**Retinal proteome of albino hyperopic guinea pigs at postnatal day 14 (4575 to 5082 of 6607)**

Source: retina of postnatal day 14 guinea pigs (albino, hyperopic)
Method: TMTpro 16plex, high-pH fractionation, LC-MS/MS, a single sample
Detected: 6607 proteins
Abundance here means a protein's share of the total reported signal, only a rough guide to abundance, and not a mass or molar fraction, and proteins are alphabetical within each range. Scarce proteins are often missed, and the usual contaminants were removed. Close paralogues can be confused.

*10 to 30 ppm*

| Gene | Protein |
| --- | --- |
| A0A286XI50 | Large ribosomal subunit protein mL42 |
| A0A286XK55 | Miro domain-containing protein |
| A0A286XNN9 | Matrin-type domain-containing protein |
| A0A286XQE5 | Pantothenate kinase 2 |
| A0A286XUM1 | Eph LBD domain-containing protein |
| A0A286Y3U5 | Aldedh domain-containing protein |
| ABCB8 | Uncharacterized protein |
| ABLIM2 | Uncharacterized protein |
| ACE | Angiotensin-converting enzyme |
| ADAM9 | Uncharacterized protein |
| AGA | Uncharacterized protein |
| AGAP3 | ArfGAP with GTPase domain, ankyrin repeat and PH domain 3 |
| ALPL | Alkaline phosphatase |
| ANKLE2 | LEM domain-containing protein |
| ANKRD28 | ANK_REP_REGION domain-containing protein |
| APTX | HIT domain-containing protein |
| ARAP1 | Uncharacterized protein |
| ARHGEF17 | DH domain-containing protein |
| ARHGEF26 | Uncharacterized protein |
| ARHGEF6 | Uncharacterized protein |
| ASCC3 | Activating signal cointegrator 1 complex subunit 3 |
| ASTN1 | Uncharacterized protein |
| Bad | Uncharacterized protein |
| BANP | BEN domain-containing protein |
| BAX | Uncharacterized protein |
| BBIP1 | BBSome interacting protein 1 |
| BCAT2 | Branched-chain-amino-acid aminotransferase |
| BCKDHB | Transket_pyr domain-containing protein |
| BCL7B | Uncharacterized protein |
| BEST1 | Bestrophin |
| BICD2 | Uncharacterized protein |
| Borcs7 | Uncharacterized protein |
| BRD1 | Uncharacterized protein |
| BRD8 | Bromodomain containing 8 |
| BSCL2 | Uncharacterized protein |
| C16orf91 | Ubiquinol-cytochrome c reductase complex assembly factor 4 |
| C1d | Uncharacterized protein |
| C5orf22 | Uncharacterized protein |
| CAD | Uncharacterized protein |
| CAMK1 | Protein kinase domain-containing protein |
| CAMK2N1 | Uncharacterized protein |
| CAMKMT | Uncharacterized protein |
| Casp3 | CASPASE_P20 domain-containing protein |
| Castor2 | Uncharacterized protein |
| CCDC115 | Vacuolar ATPase assembly protein VMA22 |
| CCDC43 | Uncharacterized protein |
| CDIP1 | LITAF domain-containing protein |
| CDK14 | Protein kinase domain-containing protein |
| CDKN2AIPNL | XRN2-binding (XTBD) domain-containing protein |
| CDYL | Chromo domain-containing protein |
| Cfb | Uncharacterized protein |
| CHAC2 | Gamma-glutamylcyclotransferase |
| CHCHD7 | Uncharacterized protein |
| CIR1 | Cir_N domain-containing protein |
| CISD3 | Uncharacterized protein |
| CLASRP | DRY_EERY domain-containing protein |
| CLEC2L | C-type lectin domain-containing protein |
| CLMN | Uncharacterized protein |
| CLP1 | Polyribonucleotide 5'-hydroxyl-kinase Clp1 |
| CLVS1 | CRAL-TRIO domain-containing protein |
| CMC1 | COX assembly mitochondrial protein |
| CMC2 | COX assembly mitochondrial protein |
| CNKSR2 | Connector enhancer of kinase suppressor of Ras 2 |
| CNMD | BRICHOS domain-containing protein |
| CNOT11 | Uncharacterized protein |
| CNOT4 | Uncharacterized protein |
| CNOT9 | Uncharacterized protein |
| COMMD2 | COMM domain-containing protein |
| COMMD3 | COMM domain-containing protein |
| Commd7 | COMM domain-containing protein |
| COX11 | Uncharacterized protein |
| CPTP | GLTP domain-containing protein |
| CRADD | Uncharacterized protein |
| Crip1 | LIM zinc-binding domain-containing protein |
| CROT | Carn_acyltransf domain-containing protein |
| CTDP1 | Uncharacterized protein |
| CTSF | Uncharacterized protein |
| CXXC5 | CXXC-type domain-containing protein |
| CYB5R4 | Uncharacterized protein |
| CYBRD1 | Cytochrome b561 domain-containing protein |
| CYP4X1 | Uncharacterized protein |
| DCAKD | Uncharacterized protein |
| DDX41 | Uncharacterized protein |
| DERPC | Uncharacterized protein |
| DHCR7 | Uncharacterized protein |
| DHODH | Dihydroorotate dehydrogenase (quinone), mitochondrial |
| Dhps | Uncharacterized protein |
| DHTKD1 | Transket_pyr domain-containing protein |
| DHX29 | ATP-dependent RNA helicase DHX29 |
| DLGAP3 | Uncharacterized protein |
| DMAC2L | Uncharacterized protein |
| DNAJB12 | J domain-containing protein |
| DNAJC12 | J domain-containing protein |
| DPF2 | Uncharacterized protein |
| DPH2 | 2-(3-amino-3-carboxypropyl)histidine synthase subunit 2 |
| DPH5 | TP_methylase domain-containing protein |
| DYNLT1 | Uncharacterized protein |
| EARS2 | tRNA-synt_1c domain-containing protein |
| ECE1 | Endothelin-converting enzyme 1 |
| EEPD1 | Uncharacterized protein |
| EFNB2 | Ephrin RBD domain-containing protein |
| Ehmt1 | Uncharacterized protein |
| EIF2C4 | Protein argonaute-4 |
| EIF4EBP2 | Uncharacterized protein |
| ELMOD1 | ELMO domain-containing protein |
| ELP6 | Uncharacterized protein |
| Eml5 | Uncharacterized protein |
| ENDOG | Uncharacterized protein |
| ERCC1 | Uncharacterized protein |
| ERCC2 | Helicase ATP-binding domain-containing protein |
| ESRRG | Uncharacterized protein |
| ETHE1 | Lactamase_B domain-containing protein |
| EXOSC1 | ECR1_N domain-containing protein |
| EXOSC4 | Uncharacterized protein |
| EXOSC7 | Uncharacterized protein |
| FADS1 | Cytochrome b5 heme-binding domain-containing protein |
| FAM122A | PP2A Aalpha (PPP2R1A) and B55A (PPP2R2A) interacting phosphatase regulator 1 |
| FAM126A | Hyccin PI4KA lipid kinase complex subunit 1 |
| FAM168A | Uncharacterized protein |
| FAM171B | Uncharacterized protein |
| FAM172A | Family with sequence similarity 172 member A |
| FAM177A1 | Uncharacterized protein |
| FAM20B | Fam20C domain-containing protein |
| FAM241B | DUF4605 domain-containing protein |
| FAM57B | TLC domain-containing protein |
| FBXO22 | FIST_C domain-containing protein |
| FBXO6 | Uncharacterized protein |
| FBXO7 | F-box domain-containing protein |
| FBXW5 | Uncharacterized protein |
| FGF12 | Fibroblast growth factor |
| FIZ1 | Uncharacterized protein |
| FKBP9 | Peptidylprolyl isomerase |
| FMNL2 | Uncharacterized protein |
| FNDC3A | Uncharacterized protein |
| FOLR1 | Folate_rec domain-containing protein |
| FSD1L | Fibronectin type III and SPRY domain containing 1 like |
| FUNDC1 | Uncharacterized protein |
| FXN | Uncharacterized protein |
| GADD45GIP1 | Uncharacterized protein |
| GALNT1 | Polypeptide N-acetylgalactosaminyltransferase |
| GATB | Glutamyl-tRNA(Gln) amidotransferase subunit B, mitochondrial |
| GFOD2 | GFO_IDH_MocA domain-containing protein |
| Gja1 | Gap junction protein |
| GLB1L2 | Beta-galactosidase |
| GLRB | Uncharacterized protein |
| GMPR | GMP reductase |
| GNG12 | Guanine nucleotide-binding protein subunit gamma |
| GPAM | Glycerol-3-phosphate acyltransferase 1, mitochondrial |
| GRIK1 | Uncharacterized protein |
| GRM2 | G_PROTEIN_RECEP_F3_4 domain-containing protein |
| GSDME | Uncharacterized protein |
| GSKIP | DUF727 domain-containing protein |
| GUSB | Beta-glucuronidase |
| H0VGG5 | HECT domain E3 ubiquitin protein ligase 4 |
| H0W794 | DUF4939 domain-containing protein |
| HDDC2 | HD domain-containing protein |
| HIF1AN | JmjC domain-containing protein |
| HIRA | Protein HIRA |
| HOMER2 | WH1 domain-containing protein |
| HOOK2 | Calponin-homology (CH) domain-containing protein |
| HS1BP3 | PX domain-containing protein |
| HSD17B11 | Uncharacterized protein |
| HSPB11 | Intraflagellar transport protein 25 homolog |
| IBA57 | Uncharacterized protein |
| ICA1 | AH domain-containing protein |
| IGSF9B | Uncharacterized protein |
| IL6ST | Interleukin 6 signal transducer |
| Ing1 | Inhibitor of growth protein |
| ING4 | Inhibitor of growth protein |
| INPPL1 | Uncharacterized protein |
| INTS10 | Uncharacterized protein |
| IPO4 | Importin N-terminal domain-containing protein |
| Irf3 | IRF tryptophan pentad repeat domain-containing protein |
| ITFG1 | Uncharacterized protein |
| ITGA6 | Integrin_alpha2 domain-containing protein |
| ITIH2 | Uncharacterized protein |
| Jpt1 | Uncharacterized protein |
| KCNB2 | Potassium voltage-gated channel subfamily B member 2 |
| KCND3 | BTB domain-containing protein |
| KCNH6 | Cyclic nucleotide-binding domain-containing protein |
| KDM4B | Uncharacterized protein |
| KIAA1324L | Endosome-lysosome associated apoptosis and autophagy regulator family member 2 |
| KLHL18 | BTB domain-containing protein |
| KLHL22 | BTB domain-containing protein |
| Kmt2a | Histone-lysine N-methyltransferase |
| KMT2D | Histone-lysine N-methyltransferase |
| Kpna2 | Importin subunit alpha |
| KRR1 | KRR1 small subunit processome component |
| LAMTOR3 | Uncharacterized protein |
| LAPTM4B | Uncharacterized protein |
| LBH | Protein LBH |
| LDAH | Uncharacterized protein |
| LENG1 | Cir_N domain-containing protein |
| LGALS8 | Galectin |
| LHX4 | LIM homeobox 4 |
| LMLN | Uncharacterized protein |
| LMTK2 | Protein kinase domain-containing protein |
| LOC100713317 | Ig-like domain-containing protein |
| LOC100716312 | Non-specific serine/threonine protein kinase |
| LOC100716855 | Brix domain-containing protein |
| LOC100718700 | stearoyl-CoA 9-desaturase |
| LOC100718831 | YccV-like domain-containing protein |
| LOC100720044 | Mitochondrial import inner membrane translocase subunit TIM23 |
| LOC100721198 | Cell cycle control protein |
| LOC100726574 | LAM_G_DOMAIN domain-containing protein |
| LOC100727870 | CobW C-terminal domain-containing protein |
| LOC106024971 | Thioredoxin domain-containing protein |
| LOC106024982 | JmjC domain-containing protein |
| LOC106028551 | C2H2-type domain-containing protein |
| LPCAT4 | PlsC domain-containing protein |
| LRRC20 | Uncharacterized protein |
| LRRC4B | Leucine rich repeat containing 4B |
| LRWD1 | WD_REPEATS_REGION domain-containing protein |
| LUM | LRRNT domain-containing protein |
| LYST | Uncharacterized protein |
| MAP2K3 | Protein kinase domain-containing protein |
| MAP6D1 | Uncharacterized protein |
| MAST1 | Uncharacterized protein |
| MAU2 | Uncharacterized protein |
| MBNL1 | Uncharacterized protein |
| MBOAT2 | Uncharacterized protein |
| MBTD1 | FCS-type domain-containing protein |
| Mcam | Uncharacterized protein |
| MCF2L | Uncharacterized protein |
| MDN1 | Midasin |
| MEAF6 | Uncharacterized protein |
| MED18 | Mediator of RNA polymerase II transcription subunit 18 |
| MED22 | Uncharacterized protein |
| MED4 | Mediator of RNA polymerase II transcription subunit 4 |
| MED8 | Mediator of RNA polymerase II transcription subunit 8 |
| MEGF10 | Uncharacterized protein |
| METAP1D | Methionine aminopeptidase |
| METTL26 | Uncharacterized protein |
| MGRN1 | RING-type domain-containing protein |
| MGST3 | Uncharacterized protein |
| MKRN1 | Uncharacterized protein |
| MKRN2 | Uncharacterized protein |
| MOCS3 | Adenylyltransferase and sulfurtransferase MOCS3 |
| Morf4l2 | MRG domain-containing protein |
| MPG | N-methylpurine DNA glycosylase |
| MRPL1 | Uncharacterized protein |
| MRPL2 | Ribosomal_L2_C domain-containing protein |
| MRPL22 | Uncharacterized protein |
| MRPL24 | KOW domain-containing protein |
| Mrpl30 | Ribosomal_L30 domain-containing protein |
| MRPL40 | Uncharacterized protein |
| Mrpl47 | Uncharacterized protein |
| MRPL48 | Ribosomal_S10 domain-containing protein |
| MRPL55 | Uncharacterized protein |
| MRPS11 | Uncharacterized protein |
| MRPS14 | Uncharacterized protein |
| MRPS18C | Uncharacterized protein |
| MRPS21 | Uncharacterized protein |
| MRPS25 | L51_S25_CI-B8 domain-containing protein |
| MRPS34 | Uncharacterized protein |
| MRPS6 | Mitochondrial ribosomal protein S6 |
| MTFR1L | Uncharacterized protein |
| Mthfs | 5-formyltetrahydrofolate cyclo-ligase |
| MTHFSD | Uncharacterized protein |
| MTIF2 | Tr-type G domain-containing protein |
| MTMR6 | Myotubularin phosphatase domain-containing protein |
| MVB12B | Uncharacterized protein |
| MYO3B | Myosin IIIB |
| NAA20 | N-acetyltransferase domain-containing protein |
| NAAA | N-acylethanolamine-hydrolyzing acid amidase |
| NACC1 | Uncharacterized protein |
| NARF | Fe_hyd_SSU domain-containing protein |
| Nat1 | Uncharacterized protein |
| NBN | Nibrin |
| NCOA7 | LysM domain-containing protein |
| NDC1 | Uncharacterized protein |
| NDUFAF1 | CIA30 domain-containing protein |
| NDUFAF7 | Protein arginine methyltransferase NDUFAF7 |
| NECTIN3 | Uncharacterized protein |
| NELFA | Negative elongation factor complex member A |
| NEMP1 | Uncharacterized protein |
| NFIA | Nuclear factor 1 |
| NFXL1 | RING-type domain-containing protein |
| NKIRAS2 | Uncharacterized protein |
| NKTR | PPIase cyclophilin-type domain-containing protein |
| NLE1 | WD_REPEATS_REGION domain-containing protein |
| NLGN3 | COesterase domain-containing protein |
| NLK | Mitogen-activated protein kinase |
| NOC2L | Uncharacterized protein |
| NOL9 | CLP1_P domain-containing protein |
| Nop2 | SAM_MT_RSMB_NOP domain-containing protein |
| NR2F2 | Uncharacterized protein |
| NRDE2 | Uncharacterized protein |
| NRL | Leucine zipper transcription factor |
| NRXN2 | Neurexin 2 |
| NSUN5 | SAM_MT_RSMB_NOP domain-containing protein |
| NTHL1 | Endonuclease III-like protein 1 |
| NUMBL | PID domain-containing protein |
| OMG | LRRNT domain-containing protein |
| OPLAH | Uncharacterized protein |
| OTUD3 | OTU domain-containing protein |
| OXSM | 3-oxoacyl-[acyl-carrier-protein] synthase, mitochondrial |
| PAAF1 | WD_REPEATS_REGION domain-containing protein |
| PANK3 | Uncharacterized protein |
| PARVB | Uncharacterized protein |
| PCDH8 | Uncharacterized protein |
| PCDH9 | Uncharacterized protein |
| PCMTD1 | Uncharacterized protein |
| PDE4B | Phosphodiesterase |
| PDE5A | Phosphodiesterase |
| PGPEP1 | Uncharacterized protein |
| PGS1 | CDP-diacylglycerol--glycerol-3-phosphate 3-phosphatidyltransferase |
| PHF21A | PHD-type domain-containing protein |
| PHLPP1 | Uncharacterized protein |
| PIK3C2A | Uncharacterized protein |
| PIN4 | Peptidyl-prolyl cis-trans isomerase |
| PITPNC1 | Uncharacterized protein |
| PITPNM2 | DDHD domain-containing protein |
| PKP2 | Uncharacterized protein |
| PLA2G6 | Uncharacterized protein |
| PLGRKT | Uncharacterized protein |
| PLPPR3 | acidPPc domain-containing protein |
| PLXNA2 | Sema domain-containing protein |
| PMM1 | Phosphomannomutase |
| POLE3 | CBFD_NFYB_HMF domain-containing protein |
| POLR2D | RPOL4c domain-containing protein |
| POLR2L | Uncharacterized protein |
| PPCDC | Flavoprotein domain-containing protein |
| PPM1N | PPM-type phosphatase domain-containing protein |
| PPP1R12C | Protein phosphatase 1 regulatory subunit |
| PPP1R37 | Uncharacterized protein |
| PPP6R1 | Uncharacterized protein |
| PRDM2 | Uncharacterized protein |
| PRKCG | Protein kinase C |
| PRMT9 | TPR_REGION domain-containing protein |
| Prpf18 | SFM domain-containing protein |
| PRPS2 | Pribosyltran_N domain-containing protein |
| PSKH1 | Protein kinase domain-containing protein |
| PTDSS1 | Phosphatidylserine synthase 1 |
| Ptpn21 | Tyrosine-protein phosphatase non-receptor type |
| PTS | 6-pyruvoyl tetrahydrobiopterin synthase |
| PWWP3B | PWWP domain-containing protein |
| PXN | Uncharacterized protein |
| QRSL1 | Glutamyl-tRNA(Gln) amidotransferase subunit A, mitochondrial |
| RAB15 | Uncharacterized protein |
| RAB8B | Uncharacterized protein |
| RABEPK | Uncharacterized protein |
| RABGAP1L | Uncharacterized protein |
| Rabl2b | RAB, member of RAS oncogene family like 2B |
| RASGRF2 | Uncharacterized protein |
| RAX | Retina and anterior neural fold homeobox |
| RB1 | RB transcriptional corepressor 1 |
| RBM15B | Uncharacterized protein |
| RBM4 | Uncharacterized protein |
| RBPJ | Uncharacterized protein |
| RCAN3 | Uncharacterized protein |
| RCC1L | Uncharacterized protein |
| RCOR1 | REST corepressor 1 |
| RD3 | Uncharacterized protein |
| REPIN1 | Uncharacterized protein |
| REXO2 | Exonuclease domain-containing protein |
| RFX1 | RFX-type winged-helix domain-containing protein |
| RFX5 | RFX-type winged-helix domain-containing protein |
| RHOC | Uncharacterized protein |
| Rims1 | C2 domain-containing protein |
| RIPOR1 | PL48 domain-containing protein |
| RNGTT | mRNA-capping enzyme |
| RPGRIP1 | RPGR interacting protein 1 |
| RPP38 | Ribosomal_L7Ae domain-containing protein |
| RTN4IP1 | PKS_ER domain-containing protein |
| RUNDC3A | RUN domain-containing protein |
| RXRB | Uncharacterized protein |
| S1PR1 | G_PROTEIN_RECEP_F1_2 domain-containing protein |
| SAP30 | Uncharacterized protein |
| SARDH | Uncharacterized protein |
| SAT2 | N-acetyltransferase domain-containing protein |
| SBNO1 | Uncharacterized protein |
| SCAMP4 | Secretory carrier-associated membrane protein |
| SDHAF2 | Succinate dehydrogenase assembly factor 2, mitochondrial |
| SDHAF4 | Uncharacterized protein |
| SDHC | Uncharacterized protein |
| SEC24D | SEC24 homolog D, COPII coat complex component |
| SEMA7A | Uncharacterized protein |
| SERF1A | 4F5 domain-containing protein |
| SERPINF2 | SERPIN domain-containing protein |
| SFRP2 | Uncharacterized protein |
| SFSWAP | Uncharacterized protein |
| SGTB | TPR_REGION domain-containing protein |
| SH3BGR | SH3 domain binding glutamate rich protein |
| SHF | Uncharacterized protein |
| SHISA4 | Uncharacterized protein |
| SIPA1L1 | Uncharacterized protein |
| SKIV2L | SKI2 subunit of superkiller complex |
| SLC15A2 | Uncharacterized protein |
| SLC23A2 | Uncharacterized protein |
| SLC25A18 | Uncharacterized protein |
| SLC25A40 | Uncharacterized protein |
| SLC25A46 | Uncharacterized protein |
| SLC30A5 | Uncharacterized protein |
| SLC30A9 | Uncharacterized protein |
| SLC38A10 | Aa_trans domain-containing protein |
| SLC39A6 | Uncharacterized protein |
| SLC4A1 | Anion exchange protein |
| SLC9A7 | Sodium/hydrogen exchanger |
| SMPD3 | Uncharacterized protein |
| SNPH | Uncharacterized protein |
| SNTA1 | Uncharacterized protein |
| SNUPN | Snurportin-1 |
| SNX30 | PX domain-containing protein |
| SOX8 | HMG box domain-containing protein |
| SP2 | Uncharacterized protein |
| SP3 | Sp3 transcription factor |
| SPNS1 | MFS domain-containing protein |
| SPTBN4 | Spectrin beta chain |
| SREK1IP1 | SREK1 interacting protein 1 |
| SRFBP1 | BUD22 domain-containing protein |
| SRRM3 | Uncharacterized protein |
| SRSF12 | Serine and arginine rich splicing factor 12 |
| SSR3 | Uncharacterized protein |
| STMN3 | Stathmin |
| STON2 | Uncharacterized protein |
| STX4 | t-SNARE coiled-coil homology domain-containing protein |
| STXBP4 | Uncharacterized protein |
| STXBP5L | Syntaxin binding protein 5 like |
| Sugp1 | Uncharacterized protein |
| SULT4A1 | Sulfotransferase |
| SUMO2 | Rad60-SLD domain-containing protein |
| SYN3 | Uncharacterized protein |
| SYT6 | Uncharacterized protein |
| TAB1 | PPM-type phosphatase domain-containing protein |
| TAGLN | Transgelin |
| TANC2 | Tetratricopeptide repeat, ankyrin repeat and coiled-coil containing 2 |
| TAPT1 | Transmembrane anterior posterior transformation 1 |
| TAX1BP3 | Tax1-binding protein 3 |
| TBC1D10A | Rab-GAP TBC domain-containing protein |
| TBP | Uncharacterized protein |
| TBX2 | TBX domain-containing protein |
| TCF20 | PHD-type domain-containing protein |
| TDRD3 | Tudor domain containing 3 |
| TENM4 | Uncharacterized protein |
| TFAP2B | TF_AP-2 domain-containing protein |
| TFE3 | BHLH domain-containing protein |
| TFEB | BHLH domain-containing protein |
| TGFBRAP1 | CNH domain-containing protein |
| THAP11 | THAP-type domain-containing protein |
| THAP4 | DUF1794 domain-containing protein |
| TIMM29 | Uncharacterized protein |
| TK2 | dNK domain-containing protein |
| Tm9sf1 | Transmembrane 9 superfamily member |
| TMCC3 | Uncharacterized protein |
| Tmed5 | GOLD domain-containing protein |
| TMEM205 | DUF4149 domain-containing protein |
| TMEM237 | Uncharacterized protein |
| TMEM254 | Uncharacterized protein |
| TMEM41B | Uncharacterized protein |
| TMEM67 | Uncharacterized protein |
| TMEM70 | Uncharacterized protein |
| TMEM94 | Uncharacterized protein |
| TMOD1 | Uncharacterized protein |
| TNRC6C | UBA domain-containing protein |
| Tomm20 | Uncharacterized protein |
| TOMM7 | Uncharacterized protein |
| TOR1AIP2 | Uncharacterized protein |
| TRAFD1 | Uncharacterized protein |
| Triobp | PH domain-containing protein |
| TRMT2A | RRM domain-containing protein |
| TSC22D3 | Uncharacterized protein |
| TTC33 | TPR_REGION domain-containing protein |
| TTC5 | Uncharacterized protein |
| TXN2 | Thioredoxin domain-containing protein |
| UBA52 | KxDL domain-containing protein |
| UBAP1L | UMA domain-containing protein |
| UBIAD1 | Uncharacterized protein |
| UBR2 | E3 ubiquitin-protein ligase |
| UNC13A | Uncharacterized protein |
| Unkl | Uncharacterized protein |
| USP12 | Ubiquitin specific peptidase 12 |
| USP13 | Ubiquitin carboxyl-terminal hydrolase |
| USP48 | Ubiquitin specific peptidase 48 |
| UTP25 | Uncharacterized protein |
| UVRAG | C2 domain-containing protein |
| VEZT | Vezatin domain-containing protein |
| Vkorc1l1 | VKc domain-containing protein |
| VOPP1 | Uncharacterized protein |
| VPS37C | VPS37 C-terminal domain-containing protein |
| VPS72 | YL1_C domain-containing protein |
| VTN | SMB domain-containing protein |
| VWA8 | VWFA domain-containing protein |
| WASF2 | WH2 domain-containing protein |
| WDR24 | WD_REPEATS_REGION domain-containing protein |
| WDR35 | WD repeat-containing protein 35 |
| WDR43 | WD repeat domain 43 |
| YARS2 | Tyrosine--tRNA ligase |
| YES1 | Tyrosine-protein kinase |
| YIPF3 | Uncharacterized protein |
| YIPF6 | Protein YIPF |
| Ypel1 | Protein yippee-like |
| ZC3H3 | Uncharacterized protein |
| ZC3H7A | Uncharacterized protein |
| ZCRB1 | Uncharacterized protein |
| ZDHHC24 | Palmitoyltransferase |
| ZFYVE26 | FYVE-type domain-containing protein |
| ZGPAT | Zinc finger CCCH-type with G patch domain-containing protein |
| ZKSCAN1 | Zinc finger with KRAB and SCAN domains 1 |
| ZNF148 | Uncharacterized protein |
| ZNF219 | Zinc finger protein 219 |
| ZNF24 | Uncharacterized protein |
| ZNF260 | Zinc finger protein 260 |
| ZNF316 | Uncharacterized protein |
| ZNF330 | Uncharacterized protein |
| ZNF579 | Uncharacterized protein |
| ZNF598 | RING-type domain-containing protein |
| ZYX | Zyxin |